# Protein content of depleted, high-pH fractionated blood plasma from a human COVID-19 patient cohort [1-286 of 859]

Plasma from a COVID-19 patient cohort was depleted of its 14 most abundant proteins with an affinity resin, digested with trypsin, and the peptides were split by high-pH reversed-phase chromatography into three pooled fractions. Each fraction was analysed by data-independent acquisition mass spectrometry and the results were combined per patient. The extra separation step is meant to reach deeper into the low-abundance plasma proteome.

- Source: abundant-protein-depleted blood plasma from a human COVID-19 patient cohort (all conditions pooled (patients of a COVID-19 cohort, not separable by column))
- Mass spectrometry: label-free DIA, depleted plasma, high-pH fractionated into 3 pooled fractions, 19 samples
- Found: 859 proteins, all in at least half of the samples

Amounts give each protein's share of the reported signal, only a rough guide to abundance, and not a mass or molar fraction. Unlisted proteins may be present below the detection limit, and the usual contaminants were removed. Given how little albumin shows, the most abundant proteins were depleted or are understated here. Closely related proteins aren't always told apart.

- ALB – Albumin | 10%
- C3 – Complement C3 | 7.7%
- SERPINA3 – Alpha-1-antichymotrypsin | 6.4%
- HPX – Hemopexin | 5.5%
- SERPING1 – Plasma protease C1 inhibitor | 5%
- APOA1 – Apolipoprotein A-I | 4.5%
- CP – Ceruloplasmin | 4.1%
- C4B – Complement C4-B | 3.4%
- APOB – Apolipoprotein B-100 | 2.7%
- VTN – Vitronectin | 2.5%
- CFB – Complement factor B | 2.1%
- AGT – Angiotensinogen | 2%
- SERPINC1 – Antithrombin-III | 1.9%
- ITIH4 – Inter-alpha-trypsin inhibitor heavy chain H4 | 1.8%
- C4BPA – C4b-binding protein alpha chain | 1.8%
- KNG1 – Kininogen-1 | 1.6%
- PLG – Plasminogen | 1.3%
- AHSG – Alpha-2-HS-glycoprotein | 1.3%
- F2 – Prothrombin | 1.2%
- GC – Vitamin D-binding protein | 1.1%
- LRG1 – Leucine-rich alpha-2-glycoprotein | 1.1%
- TTR – Transthyretin | 1.1%
- ITIH2 – Inter-alpha-trypsin inhibitor heavy chain H2 | 1.1%
- APOA4 – Apolipoprotein A-IV | 0.99%
- ITIH1 – Inter-alpha-trypsin inhibitor heavy chain H1 | 0.97%
- APCS – Serum amyloid P-component | 0.9%
- CLU – Clusterin | 0.87%
- A1BG – Alpha-1B-glycoprotein | 0.81%
- SERPINA1 – Alpha-1-antitrypsin | 0.81%
- CFH – Complement factor H | 0.8%
- AFM – Afamin | 0.79%
- HRG – Histidine-rich glycoprotein | 0.71%
- APOD – Apolipoprotein D | 0.7%
- APOC1 – Apolipoprotein C-I | 0.68%
- FN1 – Fibronectin | 0.67%
- AMBP – Protein AMBP | 0.64%
- C9 – Complement component C9 | 0.57%
- SERPIND1 – Heparin cofactor 2 | 0.56%
- CFI – Complement factor I | 0.46%
- GSN – Gelsolin | 0.43%
- APOC2 – Apolipoprotein C-II | 0.43%
- SERPINF2 – Alpha-2-antiplasmin | 0.4%
- C1QC – Complement C1q subcomponent subunit C | 0.39%
- C5 – Complement C5 | 0.39%
- AZGP1 – Zinc-alpha-2-glycoprotein | 0.38%
- C7 – Complement component C7 | 0.36%
- ITIH3 – Inter-alpha-trypsin inhibitor heavy chain H3 | 0.36%
- RBP4 – Retinol-binding protein 4 | 0.35%
- SERPINA6 – Corticosteroid-binding globulin | 0.34%
- C8A – Complement component C8 alpha chain | 0.34%
- ORM2 – Alpha-1-acid glycoprotein 2 | 0.33%
- CRP – C-reactive protein | 0.3%
- HP – Haptoglobin | 0.29%
- FGA – Fibrinogen alpha chain | 0.27%
- C1R – Complement C1r subcomponent | 0.26%
- SERPINA4 – Kallistatin | 0.25%
- FCN3 – Ficolin-3 | 0.24%
- SERPINF1 – Pigment epithelium-derived factor | 0.24%
- KLKB1 – Plasma kallikrein | 0.23%
- C2 – Complement C2 | 0.22%
- APOA2 – Apolipoprotein A-II | 0.22%
- C1S – Complement C1s subcomponent | 0.22%
- IGFALS – Insulin-like growth factor-binding protein complex acid labile subunit | 0.22%
- SERPINA7 – Thyroxine-binding globulin | 0.22%
- SAA4 – Serum amyloid A-4 protein | 0.21%
- C4A – Complement C4-A | 0.21%
- ORM1 – Alpha-1-acid glycoprotein 1 | 0.2%
- PON1 – Serum paraoxonase/arylesterase 1 | 0.2%
- PGLYRP2 – N-acetylmuramoyl-L-alanine amidase | 0.2%
- C4BPB – C4b-binding protein beta chain | 0.2%
- LUM – Lumican | 0.2%
- APOE – Apolipoprotein E | 0.19%
- FGB – Fibrinogen beta chain | 0.19%
- IGHG1 – Immunoglobulin heavy constant gamma 1 | 0.18%
- IGKC – Immunoglobulin kappa constant | 0.17%
- PROS1 – Vitamin K-dependent protein S | 0.16%
- LGALS3BP – Galectin-3-binding protein | 0.16%
- FGG – Fibrinogen gamma chain | 0.15%
- C8B – Complement component C8 beta chain | 0.15%
- F10 – Coagulation factor X | 0.14%
- CPN2 – Carboxypeptidase N subunit 2 | 0.14%
- TF – Serotransferrin | 0.14%
- GPX3 – Glutathione peroxidase 3 | 0.13%
- SAA1 – Serum amyloid A-1 protein | 0.13%
- CPN1 – Carboxypeptidase N catalytic chain | 0.13%
- C6 – Complement component C6 | 0.13%
- C8G – Complement component C8 gamma chain | 0.13%
- F12 – Coagulation factor XII | 0.12%
- APOH – Beta-2-glycoprotein 1 | 0.12%
- ECM1 – Extracellular matrix protein 1 | 0.12%
- A2M – Alpha-2-macroglobulin | 0.11%
- TBCD – Tubulin-specific chaperone D | 0.1%
- LBP – Lipopolysaccharide-binding protein | 0.1%
- CLEC3B – Tetranectin | 0.1%
- ACTB/ACTG1 – Actin, cytoplasmic 1 | 0.099%
- C1QB – Complement C1q subcomponent subunit B | 0.093%
- IGHA1 – Immunoglobulin heavy constant alpha 1 | 0.09%
- CPB2 – Carboxypeptidase B2 | 0.09%
- PPBP – Platelet basic protein | 0.086%
- VWF – von Willebrand factor | 0.085%
- APOL1 – Apolipoprotein L1 | 0.08%
- FBLN1 – Fibulin-1 | 0.073%
- SELENOP – Selenoprotein P | 0.071%
- ADIPOQ – Adiponectin | 0.066%
- CNDP1 – Beta-Ala-His dipeptidase | 0.065%
- IGHM – Immunoglobulin heavy constant mu | 0.065%
- BCHE – Cholinesterase | 0.064%
- F5 – Coagulation factor V | 0.06%
- BTD – Biotinidase | 0.06%
- APOC4 – Apolipoprotein C-IV | 0.056%
- IGHG2 – Immunoglobulin heavy constant gamma 2 | 0.056%
- GPLD1 – Phosphatidylinositol-glycan-specific phospholipase D | 0.054%
- ATRN – Attractin | 0.052%
- F9 – Coagulation factor IX | 0.051%
- SHBG – Sex hormone-binding globulin | 0.048%
- APOM – Apolipoprotein M | 0.046%
- SERPINA5 – Plasma serine protease inhibitor | 0.044%
- HBB – Hemoglobin subunit beta | 0.043%
- C1QA – Complement C1q subcomponent subunit A | 0.043%
- C1RL – Complement C1r subcomponent-like protein | 0.043%
- F13A1 – Coagulation factor XIII A chain | 0.041%
- SAA2 – Serum amyloid A-2 protein | 0.04%, seen in 16 of 19
- SERPINA10 – Protein Z-dependent protease inhibitor | 0.039%
- APOF – Apolipoprotein F | 0.039%
- CD14 – Monocyte differentiation antigen CD14 | 0.038%
- F13B – Coagulation factor XIII B chain | 0.036%
- QSOX1 – Sulfhydryl oxidase 1 | 0.034%
- HGFAC – Hepatocyte growth factor activator serine protease | 0.033%
- APOC3 – Apolipoprotein C-III | 0.032%
- IGFBP3 – Insulin-like growth factor-binding protein 3 | 0.031%
- MASP1 – Mannan-binding lectin serine protease 1 | 0.031%
- LCAT – Phosphatidylcholine-sterol acyltransferase | 0.031%
- PRG4 – Proteoglycan 4 | 0.03%
- CST3 – Cystatin-C | 0.03%
- PZP – Pregnancy zone protein | 0.028%
- HABP2 – Factor VII-activating protease | 0.027%
- F11 – Coagulation factor XI | 0.026%
- GP1BA – Platelet glycoprotein Ib alpha chain | 0.026%
- CFD – Complement factor D | 0.026%
- CFHR2 – Complement factor H-related protein 2 | 0.025%
- S100A9 – Protein S100-A9 | 0.025%
- PF4 – Platelet factor 4 | 0.024%
- LCP1 – Plastin-2 | 0.024%
- ACTA2 – Actin, aortic smooth muscle | 0.022%
- IDE – Insulin-degrading enzyme | 0.022%
- PLTP – Phospholipid transfer protein | 0.022%
- HBA1 – Hemoglobin subunit alpha | 0.022%
- IQGAP1 – Ras GTPase-activating-like protein IQGAP1 | 0.021%
- CDH5 – Cadherin-5 | 0.02%
- MST1 – Hepatocyte growth factor-like protein | 0.02%
- FETUB – Fetuin-B | 0.02%
- VCAM1 – Vascular cell adhesion protein 1 | 0.02%
- RELN – Reelin | 0.02%
- IGKV3D-11/IGKV3-11 – Immunoglobulin kappa variable 3D-11 | 0.019%
- TFRC – Transferrin receptor protein 1 | 0.019%
- IGKV2-28/IGKV2D-28 – Immunoglobulin kappa variable 2-28 | 0.018%
- MASP2 – Mannan-binding lectin serine protease 2 | 0.018%
- EFEMP1 – EGF-containing fibulin-like extracellular matrix protein 1 | 0.018%
- PROZ – Vitamin K-dependent protein Z | 0.017%
- FCGBP – IgGFc-binding protein | 0.017%
- TGFBI – Transforming growth factor-beta-induced protein ig-h3 | 0.016%
- SELL – L-selectin | 0.016%
- FCN2 – Ficolin-2 | 0.016%
- ILF3 – Interleukin enhancer-binding factor 3 | 0.016%
- MMRN2 – Multimerin-2 | 0.016%
- LPA – Apolipoprotein(a) | 0.015%
- THBS1 – Thrombospondin-1 | 0.015%
- CFHR5 – Complement factor H-related protein 5 | 0.015%
- LYZ – Lysozyme C | 0.014%
- MBL2 – Mannose-binding protein C | 0.014%
- IL1RAP – Interleukin-1 receptor accessory protein | 0.014%
- IGLC2/IGLC3 – Immunoglobulin lambda constant 2 | 0.013%
- DBH – Dopamine beta-hydroxylase | 0.013%
- GGH – Gamma-glutamyl hydrolase | 0.013%
- YWHAZ – 14-3-3 protein zeta/delta | 0.011%
- GAPDH – Glyceraldehyde-3-phosphate dehydrogenase | 0.011%
- VASN – Vasorin | 0.011%
- MINPP1 – Multiple inositol polyphosphate phosphatase 1 | 0.011%
- CAT – Catalase | 0.01%
- COLEC11 – Collectin-11 | 0.0099%
- CFHR4 – Complement factor H-related protein 4 | 0.0098%, seen in 18 of 19
- CA1 – Carbonic anhydrase 1 | 0.0098%
- APMAP – Adipocyte plasma membrane-associated protein | 0.0095%
- LDHB – L-lactate dehydrogenase B chain | 0.0095%
- PTPRJ – Receptor-type tyrosine-protein phosphatase eta | 0.0094%
- PCYOX1 – Prenylcysteine oxidase 1 | 0.0093%
- CAMP – Cathelicidin antimicrobial peptide | 0.0091%
- CFP – Properdin | 0.009%
- MAN1A1 – Mannosyl-oligosaccharide 1,2-alpha-mannosidase IA | 0.0088%
- MCAM – Cell surface glycoprotein MUC18 | 0.0085%
- RASA3 – Ras GTPase-activating protein 3 | 0.0085%
- ALDOA – Fructose-bisphosphate aldolase A | 0.0084%
- TNXB – Tenascin-X | 0.0081%
- IGKV4-1 – Immunoglobulin kappa variable 4-1 | 0.0078%
- PFN1 – Profilin-1 | 0.0078%
- COLEC10 – Collectin-10 | 0.0078%
- FCGR3A – Low affinity immunoglobulin gamma Fc region receptor III-A | 0.0077%
- THBS4 – Thrombospondin-4 | 0.0077%
- OLFM1 – Noelin | 0.0076%
- S100A8 – Protein S100-A8 | 0.0076%
- HSP90B1 – Endoplasmin | 0.0076%
- ENPP2 – Autotaxin | 0.0075%
- HSPA5 – Endoplasmic reticulum chaperone BiP | 0.0075%
- B2M – Beta-2-microglobulin | 0.0075%
- IGFBP4 – Insulin-like growth factor-binding protein 4 | 0.0074%
- IGF2 – Insulin-like growth factor 2 | 0.0073%
- ANPEP – Aminopeptidase N | 0.0073%
- PRDX2 – Peroxiredoxin-2 | 0.0072%
- CDH1 – Cadherin-1 | 0.0072%
- PTPRG – Receptor-type tyrosine-protein phosphatase gamma | 0.007%
- HSP90AA1 – Heat shock protein HSP 90-alpha | 0.0069%, seen in 17 of 19
- VCL – Vinculin | 0.0069%
- PEPD – Xaa-Pro dipeptidase | 0.0067%
- NCAM1 – Neural cell adhesion molecule 1 | 0.0067%
- CFHR1 – Complement factor H-related protein 1 | 0.0065%, seen in 15 of 19
- LILRA3 – Leukocyte immunoglobulin-like receptor subfamily A member 3 | 0.0064%
- FLNA – Filamin-A | 0.0064%
- TLN1 – Talin-1 | 0.0063%
- PROC – Vitamin K-dependent protein C | 0.0063%
- FGL1 – Fibrinogen-like protein 1 | 0.0061%, seen in 17 of 19
- PKM – Pyruvate kinase PKM | 0.006%
- CHL1 – Neural cell adhesion molecule L1-like protein | 0.006%
- PON3 – Serum paraoxonase/lactonase 3 | 0.0058%
- GSTO1 – Glutathione S-transferase omega-1 | 0.0056%
- MSN – Moesin | 0.0056%
- PI16 – Peptidase inhibitor 16 | 0.0054%
- CRTAC1 – Cartilage acidic protein 1 | 0.0053%
- TPM4 – Tropomyosin alpha-4 chain | 0.0053%
- PVR – Poliovirus receptor | 0.0053%
- HARS1 – Histidine--tRNA ligase, cytoplasmic | 0.0053%, seen in 18 of 19
- ADAMTSL4 – ADAMTS-like protein 4 | 0.0053%
- DSG2 – Desmoglein-2 | 0.0052%
- DPP4 – Dipeptidyl peptidase 4 | 0.0052%
- POSTN – Periostin | 0.0052%
- PROCR – Endothelial protein C receptor | 0.0051%
- ENO1 – Alpha-enolase | 0.0051%
- SLC3A2 – Amino acid transporter heavy chain SLC3A2 | 0.005%
- CD5L – CD5 antigen-like | 0.0049%
- IGKV2D-24/IGKV2-24 – Probable non-functional immunoglobulin kappa variable 2D-24 | 0.0049%
- SFTPB – Pulmonary surfactant-associated protein B | 0.0049%, seen in 18 of 19
- LTF – Lactotransferrin | 0.0049%
- HLA-H – Putative HLA class I histocompatibility antigen, alpha chain H | 0.0048%
- IGFBP6 – Insulin-like growth factor-binding protein 6 | 0.0048%
- CD109 – CD109 antigen | 0.0048%
- ANK3 – Ankyrin-3 | 0.0048%
- COL6A3 – Collagen alpha-3(VI) chain | 0.0047%
- PPIA – Peptidyl-prolyl cis-trans isomerase A | 0.0047%, seen in 18 of 19
- PCOLCE – Procollagen C-endopeptidase enhancer 1 | 0.0046%
- VNN1 – Pantetheinase | 0.0045%
- H4C1 – Histone H4 | 0.0045%
- NRP1 – Neuropilin-1 | 0.0045%
- TNC – Tenascin | 0.0044%
- BST1 – ADP-ribosyl cyclase/cyclic ADP-ribose hydrolase 2 | 0.0044%
- CTSD – Cathepsin D | 0.0043%
- ICOSLG – ICOS ligand | 0.0043%
- LCN2 – Neutrophil gelatinase-associated lipocalin | 0.0043%
- PLA2G7 – Platelet-activating factor acetylhydrolase | 0.0043%
- ICAM1 – Intercellular adhesion molecule 1 | 0.0042%
- ADAMTS13 – A disintegrin and metalloproteinase with thrombospondin motifs 13 | 0.0042%
- OAF – Out at first protein homolog | 0.0042%
- MYL6 – Myosin light polypeptide 6 | 0.0042%
- IGLL5/IGLC1 – Immunoglobulin lambda-like polypeptide 5 | 0.0041%, seen in 18 of 19
- SPP2 – Secreted phosphoprotein 24 | 0.0041%
- ACTN1 – Alpha-actinin-1 | 0.0041%
- PLXDC2 – Plexin domain-containing protein 2 | 0.0041%
- COMP – Cartilage oligomeric matrix protein | 0.004%
- CSPG4 – Chondroitin sulfate proteoglycan 4 | 0.004%
- F7 – Coagulation factor VII | 0.004%
- FERMT3 – Fermitin family homolog 3 | 0.004%
- GNPTG – N-acetylglucosamine-1-phosphotransferase subunit gamma | 0.004%
- IGHV3-7 – Immunoglobulin heavy variable 3-7 | 0.0039%
- ITGA2B – Integrin alpha-IIb | 0.0039%
- AOC3 – Amine oxidase [copper-containing] 3 | 0.0039%
- MAN2A1 – Alpha-mannosidase 2 | 0.0039%
- CSF1R – Macrophage colony-stimulating factor 1 receptor | 0.0039%
- ALCAM – CD166 antigen | 0.0039%
- MYH9 – Myosin-9 | 0.0039%
- TAGLN2 – Transgelin-2 | 0.0039%
- PCSK9 – Proprotein convertase subtilisin/kexin type 9 | 0.0039%
- TIMP1 – Metalloproteinase inhibitor 1 | 0.0038%
- MPO – Myeloperoxidase | 0.0038%
- ABI3BP – Target of Nesh-SH3 | 0.0038%
- ICAM2 – Intercellular adhesion molecule 2 | 0.0037%
- DPEP2 – Dipeptidase 2 | 0.0037%
- PGK1 – Phosphoglycerate kinase 1 | 0.0036%
- NID1 – Nidogen-1 | 0.0036%

Values are each protein's share of the total measured intensity, not absolute amounts. The most abundant entries are classic liver-derived plasma proteins: complement factors, serpins such as alpha-1-antichymotrypsin and C1 inhibitor, hemopexin, ceruloplasmin and apolipoproteins. Albumin and apolipoprotein A-I still rank highly despite being targets of the depletion resin, so their positions reflect leftover amounts rather than native plasma proportions. Lower in the list appear cell-derived and tissue-leakage proteins such as the transferrin receptor, P-selectin and cytoskeletal regulators, along with airway secretory proteins of the BPI fold family.